## Proteins in the polysomal gradient fraction of freshly harvested Arabidopsis Col-0 seeds [1-239 of 5272]

Freshly harvested dry seeds of Arabidopsis accession Columbia (Col-0) were extracted and centrifuged through a sucrose gradient. The heavy fractions, where mRNAs carrying several ribosomes (polysomes) sediment, were pooled and analysed by label-free mass spectrometry. Dry, quiescent seeds hold few polysomes, so this fraction also gathers other large particles.

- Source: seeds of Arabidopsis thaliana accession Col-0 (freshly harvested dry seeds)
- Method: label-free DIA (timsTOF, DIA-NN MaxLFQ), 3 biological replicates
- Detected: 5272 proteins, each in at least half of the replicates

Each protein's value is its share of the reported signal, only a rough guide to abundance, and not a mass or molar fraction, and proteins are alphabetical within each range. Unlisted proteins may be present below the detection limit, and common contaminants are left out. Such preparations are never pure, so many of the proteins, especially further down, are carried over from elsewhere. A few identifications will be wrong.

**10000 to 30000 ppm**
{"symbol": "AT2S2/AT2S3", "protein": "2S seed storage protein 2", "annotated in": ""}
{"symbol": "AT2S4", "protein": "2S seed storage protein 4", "annotated in": ""}
{"symbol": "At3g01570", "protein": "Oleosin 5", "annotated in": "lipid droplet and membrane"}
{"symbol": "At5g40420", "protein": "Oleosin 21.2 kDa", "annotated in": "lipid droplet and membrane"}
{"symbol": "ChlADR1", "protein": "NADPH-dependent aldehyde reductase 1, chloroplastic", "annotated in": "plastid and chloroplast"}
{"symbol": "CRA1", "protein": "12S seed storage protein CRA1", "annotated in": "protein storage vacuole"}
{"symbol": "CRC", "protein": "12S seed storage protein CRC", "annotated in": "protein storage vacuole"}
{"symbol": "HSD1", "protein": "11-beta-hydroxysteroid dehydrogenase 1A", "annotated in": "lipid droplet and membrane"}
{"symbol": "RPL19C/RPL19A", "protein": "Large ribosomal subunit protein eL19y", "annotated in": ""}

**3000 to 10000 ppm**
{"symbol": "At1g04560", "protein name": "AWPM-19-like family protein", "annotated in": ""}
{"symbol": "At1g07660", "protein name": "Histone H4", "annotated in": "nucleus and chromosome"}
{"symbol": "At2g28490", "protein name": "Vicilin-like seed storage protein At2g28490", "annotated in": ""}
{"symbol": "At2g30620", "protein name": "Histone H1.2", "annotated in": "nucleus and chromosome"}
{"symbol": "AT2S1", "protein name": "2S seed storage protein 1", "annotated in": ""}
{"symbol": "AT2S3", "protein name": "2S seed storage protein 3", "annotated in": ""}
{"symbol": "At4g36700", "protein name": "Vicilin-like seed storage protein At4g36700", "annotated in": ""}
{"symbol": "At5g22880/At1g07790/At2g28720/…", "protein name": "Histone H2B.10", "annotated in": "nucleus and chromosome"}
{"symbol": "ATS3", "protein name": "Embryo-specific protein ATS3", "annotated in": "secreted"}
{"symbol": "CRB", "protein name": "12S seed storage protein CRB", "annotated in": "protein storage vacuole"}
{"symbol": "CRD", "protein name": "12S seed storage protein CRD", "annotated in": "protein storage vacuole"}
{"symbol": "HSP17.7", "protein name": "17.7 kDa class II heat shock protein", "annotated in": "cytoplasm"}
{"symbol": "HVA22B", "protein name": "HVA22-like protein b", "annotated in": "membrane"}
{"symbol": "LEA29", "protein name": "Late embryogenesis abundant protein 29", "annotated in": "cytoplasm and cytosol"}
{"symbol": "OL2", "protein name": "Oleosin 20.3 kDa", "annotated in": "lipid droplet and membrane"}
{"symbol": "PAP85", "protein name": "Vicilin-like seed storage protein At3g22640", "annotated in": ""}
{"symbol": "PER12", "protein name": "Peroxidase 12", "annotated in": "secreted and vacuole"}
{"symbol": "PXG1", "protein name": "Peroxygenase 1", "annotated in": "microsome membrane and lipid droplet"}
{"symbol": "rbcL", "protein name": "Ribulose bisphosphate carboxylase large chain", "annotated in": "plastid and chloroplast"}
{"symbol": "RPL18AB", "protein name": "Large ribosomal subunit protein eL20y", "annotated in": ""}
{"symbol": "RPL22B", "protein name": "Large ribosomal subunit protein eL22z", "annotated in": ""}
{"symbol": "RPL24B", "protein name": "Large ribosomal subunit protein eL24y", "annotated in": "cytoplasm and nucleus"}
{"symbol": "RPL5A", "protein name": "Large ribosomal subunit protein uL18z", "annotated in": "cytoplasm and nucleus"}
{"symbol": "RPP0A/RPP0C/RPP0B", "protein name": "Large ribosomal subunit protein uL10z", "annotated in": ""}
{"symbol": "RPS11A", "protein name": "Small ribosomal subunit protein uS17z", "annotated in": "cytoplasm"}
{"symbol": "RPS14B", "protein name": "Small ribosomal subunit protein uS11y", "annotated in": "cytoplasm"}
{"symbol": "RPS14C/RPS14B/RPS14A", "protein name": "Small ribosomal subunit protein uS11x", "annotated in": "cytoplasm"}
{"symbol": "RPS15AA/RPS15AD", "protein name": "Small ribosomal subunit protein uS8z/uS8w", "annotated in": "cytoplasm"}
{"symbol": "RPS27A/RPS27B", "protein name": "Small ribosomal subunit protein eS27z", "annotated in": ""}
{"symbol": "RPS27AB/RPS27AC/UBQ9", "protein name": "Ubiquitin-ribosomal protein eS31y fusion protein", "annotated in": "cytoplasm and nucleus"}
{"symbol": "RPS28A", "protein name": "Small ribosomal subunit protein eS28z/eS28y", "annotated in": ""}
{"symbol": "RPS6A/RPS6B", "protein name": "Small ribosomal subunit protein eS6z", "annotated in": ""}
{"symbol": "RPS8A", "protein name": "Small ribosomal subunit protein eS8z", "annotated in": ""}
{"symbol": "RPS9C/RPS9B", "protein name": "Small ribosomal subunit protein uS4y", "annotated in": ""}
{"symbol": "RPSaA", "protein name": "Small ribosomal subunit protein uS2z", "annotated in": "cytoplasm"}
{"symbol": "T22H22.25", "protein name": "Glycoprotein membrane GPI-anchored", "annotated in": ""}
{"symbol": "TIP3-2/TIP3-1", "protein name": "Probable aquaporin TIP3-2", "annotated in": "vacuole"}

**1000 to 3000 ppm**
{"gene": "A1/A3/A4/…", "protein name": "Elongation factor 1-alpha 1", "annotated in": "cytoplasm"}
{"gene": "AAE3", "protein name": "Oxalate--CoA ligase", "annotated in": "cytoplasm"}
{"gene": "AED3", "protein name": "Aspartyl protease AED3", "annotated in": "secreted and extracellular space"}
{"gene": "APA1", "protein name": "Aspartic proteinase A1", "annotated in": "vacuole"}
{"gene": "APA2", "protein name": "Aspartic proteinase A2", "annotated in": "vacuole"}
{"gene": "ARP1", "protein name": "Large ribosomal subunit protein uL3z", "annotated in": "cytoplasm"}
{"gene": "At1g24360", "protein name": "3-oxoacyl-[acyl-carrier-protein] reductase, chloroplastic", "annotated in": "plastid and chloroplast"}
{"gene": "At1g48610", "protein name": "Putative DNA-binding protein At1g48610", "annotated in": "nucleus"}
{"gene": "At1g72100", "protein name": "Late embryogenesis abundant domain-containing protein / LEA domain-containing protein", "annotated in": ""}
{"gene": "At2g18540", "protein name": "Vicilin-like seed storage protein At2g18540", "annotated in": ""}
{"gene": "At2g21160", "protein name": "Translocon-associated protein subunit alpha", "annotated in": "endoplasmic reticulum"}
{"gene": "At3g05260", "protein name": "Glucose and ribitol dehydrogenase homolog 2", "annotated in": ""}
{"gene": "At3g15260", "protein name": "Probable protein phosphatase 2C 39", "annotated in": ""}
{"gene": "At3g15980/At1g52360", "protein name": "Coatomer subunit beta'-3", "annotated in": "cytoplasm and Golgi"}
{"gene": "At3g17520", "protein name": "Late embryogenesis abundant protein (LEA) family protein", "annotated in": ""}
{"gene": "At3g53040", "protein name": "Late embryogenesis abundant protein At3g53040", "annotated in": ""}
{"gene": "At4g21020", "protein name": "Late embryogenesis abundant protein (LEA) family protein", "annotated in": ""}
{"gene": "At4g25140", "protein name": "Oleosin 18.5 kDa", "annotated in": "lipid droplet and membrane"}
{"gene": "At5g01300", "protein name": "PEBP (Phosphatidylethanolamine-binding protein) family protein", "annotated in": ""}
{"gene": "At5g08670/At5g08690", "protein name": "ATP synthase subunit beta-1, mitochondrial", "annotated in": "mitochondrion"}
{"gene": "ATPA", "protein name": "ATP synthase subunit alpha, mitochondrial", "annotated in": "mitochondrion"}
{"gene": "atpB", "protein name": "ATP synthase subunit beta, chloroplastic", "annotated in": "plastid and chloroplast"}
{"gene": "ATTI7", "protein name": "Defensin-like protein 192", "annotated in": "secreted"}
{"gene": "BGLU19", "protein name": "Beta-glucosidase 19", "annotated in": "endoplasmic reticulum"}
{"gene": "BIP2/BIP1", "protein name": "Heat shock 70 kDa protein BIP2", "annotated in": "endoplasmic reticulum and nucleus"}
{"gene": "CNX1", "protein name": "Calnexin homolog 1", "annotated in": "endoplasmic reticulum"}
{"gene": "CYC1-2/CYC1-1", "protein name": "Cytochrome c1 2, heme protein, mitochondrial", "annotated in": "mitochondrion"}
{"gene": "CYP18-3", "protein name": "Peptidyl-prolyl cis-trans isomerase CYP18-3", "annotated in": "cytoplasm"}
{"gene": "EIF4A1/TIF4A-2/TIF4A-3", "protein name": "Eukaryotic initiation factor 4A-1", "annotated in": "cytoplasm"}
{"gene": "EM1", "protein name": "Em-like protein GEA1", "annotated in": ""}
{"gene": "EM6", "protein name": "Em-like protein GEA6", "annotated in": ""}
{"gene": "ENO2", "protein name": "Bifunctional enolase 2/transcriptional activator", "annotated in": "cytoplasm and cytosol"}
{"gene": "F15H11.2", "protein name": "At1g70770", "annotated in": ""}
{"gene": "F26G5_50", "protein name": "At3g44100", "annotated in": ""}
{"gene": "FBA6", "protein name": "Fructose-bisphosphate aldolase 6, cytosolic", "annotated in": "cytoplasm and cytosol"}
{"gene": "FBA8", "protein name": "Fructose-bisphosphate aldolase 8, cytosolic", "annotated in": "cytoplasm and cytosol"}
{"gene": "FLA1", "protein name": "Fasciclin-like arabinogalactan protein 1", "annotated in": "secreted and extracellular space"}
{"gene": "GAPB", "protein name": "Glyceraldehyde-3-phosphate dehydrogenase GAPB, chloroplastic", "annotated in": "plastid and chloroplast"}
{"gene": "GAPC1/GAPC2", "protein name": "Glyceraldehyde-3-phosphate dehydrogenase GAPC1, cytosolic", "annotated in": "cytoplasm and nucleus"}
{"gene": "HSP17.4A", "protein name": "17.4 kDa class I heat shock protein", "annotated in": "cytoplasm"}
{"gene": "HSP17.6", "protein name": "17.6 kDa class II heat shock protein", "annotated in": "cytoplasm"}
{"gene": "HSP70-5", "protein name": "Heat shock 70 kDa protein 5", "annotated in": "cytoplasm"}
{"gene": "JAL36", "protein name": "Jacalin-related lectin 36", "annotated in": ""}
{"gene": "KAS1", "protein name": "3-oxoacyl-[acyl-carrier-protein] synthase I, chloroplastic", "annotated in": "plastid and chloroplast"}
{"gene": "LEA25", "protein name": "Late embryogenesis abundant domain-containing protein / LEA domain-containing protein", "annotated in": ""}
{"gene": "LEA46", "protein name": "Late embryogenesis abundant protein 46", "annotated in": ""}
{"gene": "LEA7", "protein name": "Late embryogenesis abundant protein 7", "annotated in": "cytoplasm and cytosol"}
{"gene": "LTA2", "protein name": "Dihydrolipoyllysine-residue acetyltransferase component 4 of pyruvate dehydrogenase complex, chloroplastic", "annotated in": "plastid and chloroplast"}
{"gene": "LTI65", "protein name": "Low-temperature-induced 65 kDa protein", "annotated in": ""}
{"gene": "LTP2", "protein name": "Non-specific lipid-transfer protein 2", "annotated in": ""}
{"gene": "MOJ9.20", "protein name": "Eukaryotic aspartyl protease family protein", "annotated in": ""}
{"gene": "MSD2", "protein name": "Superoxide dismutase [Mn] 2, mitochondrial", "annotated in": "mitochondrion"}
{"gene": "MUA22.2", "protein name": "Translocon-associated protein subunit beta", "annotated in": ""}
{"gene": "MUF9.9", "protein name": "Protein transport protein Sec61 subunit beta", "annotated in": ""}
{"gene": "NADP-ME1", "protein name": "NADP-dependent malic enzyme 1", "annotated in": "cytoplasm"}
{"gene": "NSP2", "protein name": "Thiohydroximate-O-sulfate sulfur/sulfate-lyase (nitrile-forming) NSP2", "annotated in": ""}
{"gene": "OBAP1A", "protein name": "Oil body-associated protein 1A", "annotated in": "lipid droplet"}
{"gene": "OEP162", "protein name": "Outer envelope pore protein 16-2, chloroplastic", "annotated in": "plastid and chloroplast"}
{"gene": "OL3", "protein name": "Oleosin 14.9 kDa", "annotated in": "lipid droplet and membrane"}
{"gene": "PDF1.1", "protein name": "Defensin-like protein 13", "annotated in": "secreted"}
{"gene": "PDIL1-1", "protein name": "Protein disulfide isomerase-like 1-1", "annotated in": "endoplasmic reticulum and vacuole"}
{"gene": "PED1", "protein name": "3-ketoacyl-CoA thiolase 2, peroxisomal", "annotated in": "peroxisome and glyoxysome"}
{"gene": "PME36", "protein name": "Probable pectinesterase/pectinesterase inhibitor 36", "annotated in": "secreted and cell wall"}
{"gene": "PRXIIE", "protein name": "Peroxiredoxin-2E, chloroplastic", "annotated in": "plastid and chloroplast"}
{"gene": "PSBS", "protein name": "Photosystem II 22 kDa protein, chloroplastic", "annotated in": "plastid and chloroplast"}
{"gene": "PXG2", "protein name": "Peroxygenase 2", "annotated in": "lipid droplet"}
{"gene": "RACK1B/RACK1C", "protein name": "Small ribosomal subunit protein RACK1y", "annotated in": ""}
{"gene": "RBG8", "protein name": "Glycine-rich RNA-binding protein 8", "annotated in": "cytoplasm and nucleus"}
{"gene": "RPL10B/RPL10A/RPL10C", "protein name": "Large ribosomal subunit protein uL16y", "annotated in": ""}
{"gene": "RPL11B/RPL11A", "protein name": "Large ribosomal subunit protein uL5y/uL5x/uL5w", "annotated in": "nucleus and cytoplasm"}
{"gene": "RPL12A/RPL12C/RPL12B", "protein name": "Large ribosomal subunit protein uL11z", "annotated in": ""}
{"gene": "RPL13AB", "protein name": "Large ribosomal subunit protein uL13y", "annotated in": ""}
{"gene": "RPL13B", "protein name": "Large ribosomal subunit protein eL13z", "annotated in": "cytoplasm"}
{"gene": "RPL15A/RPL15B", "protein name": "Large ribosomal subunit protein eL15z", "annotated in": ""}
{"gene": "RPL17A", "protein name": "Large ribosomal subunit protein uL22z", "annotated in": ""}
{"gene": "RPL17B/RPL17A", "protein name": "Large ribosomal subunit protein uL22y", "annotated in": ""}
{"gene": "RPL18B/RPL18C", "protein name": "Large ribosomal subunit protein eL18y", "annotated in": "cytoplasm"}
{"gene": "RPL21A/RPL21E", "protein name": "Large ribosomal subunit protein eL21z/eL21y", "annotated in": ""}
{"gene": "RPL23A", "protein name": "Large ribosomal subunit protein uL14x/uL14z/uL14y", "annotated in": ""}
{"gene": "RPL23AA/RPL23AB", "protein name": "Large ribosomal subunit protein uL23z", "annotated in": ""}
{"gene": "RPL26A", "protein name": "Large ribosomal subunit protein uL24z", "annotated in": ""}
{"gene": "RPL30B/RPL30C", "protein name": "Large ribosomal subunit protein eL30y", "annotated in": ""}
{"gene": "RPL32B", "protein name": "Large ribosomal subunit protein eL32y", "annotated in": ""}
{"gene": "RPL34A/RPL34B/RPL34C", "protein name": "Large ribosomal subunit protein eL34z", "annotated in": ""}
{"gene": "RPL38A", "protein name": "Large ribosomal subunit protein eL38z/eL38y", "annotated in": ""}
{"gene": "RPL4D/RPL4A", "protein name": "Large ribosomal subunit protein uL4y", "annotated in": ""}
{"gene": "RPL6A", "protein name": "Large ribosomal subunit protein eL6z", "annotated in": ""}
{"gene": "RPL6C/RPL6B/RPL6A", "protein name": "Large ribosomal subunit protein eL6x", "annotated in": ""}
{"gene": "RPL7AB", "protein name": "Large ribosomal subunit protein eL8y", "annotated in": ""}
{"gene": "RPL7B", "protein name": "Large ribosomal subunit protein uL30y", "annotated in": ""}
{"gene": "RPL7C/RPL7B/RPL7D", "protein name": "Large ribosomal subunit protein uL30x", "annotated in": ""}
{"gene": "RPL9B", "protein name": "Large ribosomal subunit protein uL6z/uL6y", "annotated in": ""}
{"gene": "RPS13A/RPS13B", "protein name": "Small ribosomal subunit protein uS15z", "annotated in": ""}
{"gene": "RPS14A", "protein name": "Small ribosomal subunit protein uS11z", "annotated in": "cytoplasm"}
{"gene": "RPS17A/RPS17D/RPS17B", "protein name": "Small ribosomal subunit protein eS17z", "annotated in": ""}
{"gene": "RPS18A", "protein name": "Small ribosomal subunit protein uS13z/uS13y/uS13x", "annotated in": "cytoplasm"}
{"gene": "RPS19A", "protein name": "Small ribosomal subunit protein eS19z", "annotated in": ""}
{"gene": "RPS20A/RPS20B", "protein name": "Small ribosomal subunit protein uS10z/uS10x", "annotated in": ""}
{"gene": "RPS28C", "protein name": "Small ribosomal subunit protein eS28x", "annotated in": "cytoplasm"}
{"gene": "RPS3AB/RPS3AA", "protein name": "Small ribosomal subunit protein eS1y", "annotated in": "cytoplasm"}
{"gene": "RPS3C/RPS3B/RPS3A", "protein name": "Small ribosomal subunit protein uS3x", "annotated in": ""}
{"gene": "RPS4D", "protein name": "Small ribosomal subunit protein eS4x", "annotated in": "cytoplasm"}
{"gene": "RPS6B", "protein name": "Small ribosomal subunit protein eS6y", "annotated in": ""}
{"gene": "RPS9B", "protein name": "Small ribosomal subunit protein uS4z", "annotated in": ""}
{"gene": "RPT6B/RPT6A", "protein name": "26S proteasome regulatory subunit 8 homolog B", "annotated in": "cytoplasm and nucleus"}
{"gene": "SAHH1/SAHH2", "protein name": "Adenosylhomocysteinase 1", "annotated in": ""}
{"gene": "SBTI1.1", "protein name": "Subtilisin-like protease SBT1.1", "annotated in": "secreted and extracellular space"}
{"gene": "SSL9", "protein name": "Protein STRICTOSIDINE SYNTHASE-LIKE 9", "annotated in": "vacuole"}
{"gene": "TCTP1", "protein name": "Translationally-controlled tumor protein 1", "annotated in": "cytoplasm and cytosol"}
{"gene": "TKL-1", "protein name": "Transketolase-1, chloroplastic", "annotated in": "plastid and chloroplast"}
{"gene": "TUBA6", "protein name": "Tubulin alpha-6 chain", "annotated in": "cytoplasm and cytoskeleton"}
{"gene": "VDAC1", "protein name": "Mitochondrial outer membrane protein porin 1", "annotated in": "mitochondrion"}
{"gene": "VDAC3", "protein name": "Mitochondrial outer membrane protein porin 3", "annotated in": "cell membrane and mitochondrion"}
{"gene": "VSR1", "protein name": "Vacuolar-sorting receptor 1", "annotated in": "membrane and Golgi"}
{"gene": "XTH25", "protein name": "Probable xyloglucan endotransglucosylase/hydrolase protein 25", "annotated in": "secreted and cell wall"}

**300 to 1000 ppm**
{"gene": "AAC1", "description": "ADP,ATP carrier protein 1, mitochondrial", "annotated in": "mitochondrion"}
{"gene": "ACT1/ACT3", "description": "Actin-1", "annotated in": "cytoplasm and cytoskeleton"}
{"gene": "ADH1", "description": "Alcohol dehydrogenase class-P", "annotated in": "cytoplasm"}
{"gene": "AGP31", "description": "Non-classical arabinogalactan protein 31", "annotated in": "secreted and cell wall"}
{"gene": "APA3", "description": "Aspartic proteinase A3", "annotated in": "secreted"}
{"gene": "At1g65090", "description": "Nucleolin", "annotated in": ""}
{"gene": "At2g25520", "description": "Probable sugar phosphate/phosphate translocator At2g25520", "annotated in": "membrane"}
{"gene": "At2g34250", "description": "AT2G34250 protein", "annotated in": ""}
{"gene": "At2g44640", "description": "Expressed protein", "annotated in": ""}
{"gene": "At3g11930", "description": "AT3G11930 protein", "annotated in": ""}
{"gene": "At5g42570", "description": "Endoplasmic reticulum transmembrane protein", "annotated in": ""}
{"gene": "At5g44310", "description": "Late embryogenesis abundant protein (LEA) family protein", "annotated in": ""}
{"gene": "AVP1", "description": "Pyrophosphate-energized vacuolar membrane proton pump 1", "annotated in": "vacuole and endosome membrane"}
{"gene": "BAS1/At5g06290", "description": "2-Cys peroxiredoxin BAS1, chloroplastic", "annotated in": "plastid and chloroplast"}
{"gene": "BGLC1", "description": "Glycosyl hydrolase family protein", "annotated in": ""}
{"gene": "CDC48A/CDC48E/CDC48D", "description": "Cell division control protein 48 homolog A", "annotated in": "nucleus and cytoplasm"}
{"gene": "CHC2/CHC1", "description": "Clathrin heavy chain 2", "annotated in": "cytoplasmic vesicle membrane and membrane"}
{"gene": "CRT1", "description": "Calreticulin-1", "annotated in": "endoplasmic reticulum"}
{"gene": "DIT2-1", "description": "Dicarboxylate transporter 2.1, chloroplastic", "annotated in": "plastid and chloroplast"}
{"gene": "DJ1B", "description": "Protein DJ-1 homolog B", "annotated in": "plastid and chloroplast"}
{"gene": "ECP63", "description": "Late embryogenesis abundant protein ECP63", "annotated in": ""}
{"gene": "EMB3003", "description": "Dihydrolipoyllysine-residue acetyltransferase component 5 of pyruvate dehydrogenase complex, chloroplastic", "annotated in": "plastid and chloroplast"}
{"gene": "ENO1", "description": "Enolase 1, chloroplastic", "annotated in": "plastid and chloroplast"}
{"gene": "FBA4/FBA5/FBA8/…", "description": "Fructose-bisphosphate aldolase 4, cytosolic", "annotated in": "cytoplasm and cytosol"}
{"gene": "GLB1", "description": "Nitrogen regulatory protein P-II homolog", "annotated in": "plastid and chloroplast"}
{"gene": "GLX1", "description": "Lactoylglutathione lyase GLX1", "annotated in": ""}
{"gene": "HSD5", "description": "11-beta-hydroxysteroid dehydrogenase-like 5", "annotated in": "membrane"}
{"gene": "HSP22.0", "description": "22.0 kDa heat shock protein", "annotated in": "endoplasmic reticulum"}
{"gene": "HSP70-4", "description": "Heat shock 70 kDa protein 4", "annotated in": "cytoplasm and cytosol"}
{"gene": "KCR1", "description": "Very-long-chain 3-oxoacyl-CoA reductase 1", "annotated in": "endoplasmic reticulum"}
{"gene": "LTPG1", "description": "Non-specific lipid transfer protein GPI-anchored 1", "annotated in": "cell membrane and secreted"}
{"gene": "LTPG31", "description": "Non-specific lipid transfer protein GPI-anchored 31", "annotated in": "cell membrane"}
{"gene": "M10", "description": "Late embryogenesis abundant protein M10", "annotated in": ""}
{"gene": "MJE4.15", "description": "Glycine-rich protein family", "annotated in": ""}
{"gene": "MLP2", "description": "Major latex homologue type2", "annotated in": ""}
{"gene": "MOD1", "description": "Enoyl-[acyl-carrier-protein] reductase [NADH], chloroplastic", "annotated in": "plastid and chloroplast"}
{"gene": "MPPalpha1", "description": "Probable mitochondrial-processing peptidase subunit alpha-1, mitochondrial", "annotated in": "mitochondrion"}
{"gene": "MPPalpha2/MPPalpha1", "description": "Probable mitochondrial-processing peptidase subunit alpha-2, chloroplastic/mitochondrial", "annotated in": "plastid and chloroplast"}
{"gene": "MSBP2", "description": "Membrane steroid-binding protein 2", "annotated in": "cell membrane"}
{"gene": "MT-CYB", "description": "Cytochrome b", "annotated in": "mitochondrion"}
{"gene": "MXA21.18", "description": "Bifunctional inhibitor/lipid-transfer protein/seed storage 2S albumin superfamily protein", "annotated in": ""}
{"gene": "NSP5", "description": "Thiohydroximate-O-sulfate sulfur/sulfate-lyase (nitrile-forming) NSP5", "annotated in": ""}
{"gene": "OBAP2A", "description": "Oil body-associated protein 2A", "annotated in": ""}
{"gene": "PAP6", "description": "Plastid-lipid-associated protein 6, chloroplastic", "annotated in": "plastid and chloroplast"}
{"gene": "PARP3", "description": "Protein ADP-ribosyltransferase PARP3", "annotated in": "nucleus"}
{"gene": "PKP1", "description": "Plastidial pyruvate kinase 1, chloroplastic", "annotated in": "plastid and chloroplast"}
{"gene": "PPI1", "description": "Proton pump-interactor 1", "annotated in": "cell membrane and endoplasmic reticulum"}
{"gene": "RACK1A", "description": "Small ribosomal subunit protein RACK1z", "annotated in": "cytoplasm and nucleus"}
{"gene": "RPL14B", "description": "Large ribosomal subunit protein eL14y", "annotated in": ""}
{"gene": "RPL22C/RPL22B", "description": "Large ribosomal subunit protein eL22y", "annotated in": ""}
{"gene": "RPL27AC/RPL27AB", "description": "Large ribosomal subunit protein uL15x", "annotated in": ""}
{"gene": "RPL28A", "description": "Large ribosomal subunit protein eL28z", "annotated in": "cytoplasm and nucleus"}
{"gene": "RPL35B/RPL35D/RPL35C/…", "description": "Large ribosomal subunit protein uL29y", "annotated in": ""}
{"gene": "RPL35C/RPL35A", "description": "Large ribosomal subunit protein uL29x", "annotated in": ""}
{"gene": "RPL4A", "description": "Large ribosomal subunit protein uL4z", "annotated in": ""}
{"gene": "RPL7AA/RPL7AB", "description": "Large ribosomal subunit protein eL8z", "annotated in": ""}
{"gene": "RPL7D", "description": "Large ribosomal subunit protein uL30w", "annotated in": ""}
{"gene": "RPL8A/RPL8C", "description": "Large ribosomal subunit protein uL2z", "annotated in": "cytoplasm"}
{"gene": "RPN9A", "description": "26S proteasome non-ATPase regulatory subunit 13 homolog A", "annotated in": ""}
{"gene": "RPS10B", "description": "Small ribosomal subunit protein eS10y", "annotated in": "cytoplasm"}
{"gene": "RPS13B", "description": "Small ribosomal subunit protein uS15y", "annotated in": ""}
{"gene": "RPS16B", "description": "Small ribosomal subunit protein uS9y", "annotated in": ""}
{"gene": "RPS19B/RPS19A", "description": "Small ribosomal subunit protein eS19y", "annotated in": ""}
{"gene": "RPS24A", "description": "Small ribosomal subunit protein eS24z", "annotated in": ""}
{"gene": "RPS25B/RPS25E", "description": "Small ribosomal subunit protein eS25y", "annotated in": ""}
{"gene": "RPS27D", "description": "Small ribosomal subunit protein eS27w", "annotated in": ""}
{"gene": "RPS2A/RPS2B", "description": "Small ribosomal subunit protein uS5z", "annotated in": ""}
{"gene": "RPS2C/RPS2D", "description": "Small ribosomal subunit protein uS5x", "annotated in": ""}
{"gene": "RPS5B/RPS5A", "description": "Small ribosomal subunit protein uS7y", "annotated in": ""}
{"gene": "RPS7A", "description": "Small ribosomal subunit protein eS7z", "annotated in": ""}
{"gene": "RTNLB13", "description": "Reticulon-like protein B13", "annotated in": "endoplasmic reticulum"}
{"gene": "SCPL19", "description": "Serine carboxypeptidase-like 19", "annotated in": "secreted"}
{"gene": "SESA5", "description": "2S seed storage protein 5", "annotated in": ""}
{"gene": "SLP1", "description": "SPFH/Band 7/PHB domain-containing membrane-associated protein family", "annotated in": ""}
{"gene": "T12E18_90", "description": "AT3g54400/T12E18_90", "annotated in": ""}
{"gene": "TPP2", "description": "Tripeptidyl-peptidase 2", "annotated in": ""}
{"gene": "UGP1/UGP2", "description": "UTP--glucose-1-phosphate uridylyltransferase 1", "annotated in": "cytoplasm"}
{"gene": "VDAC2", "description": "Mitochondrial outer membrane protein porin 2", "annotated in": "mitochondrion"}

The most abundant entries are seed reserve proteins (12S cruciferins, 2S albumins, vicilin-like proteins) and oil-body oleosins, with ribosomal proteins of both subunits interspersed among them. Histones and desiccation-related proteins such as LEA29 and HVA22B also appear near the top, underlining that this heavy fraction from dry seed is a mixture rather than isolated polysomes.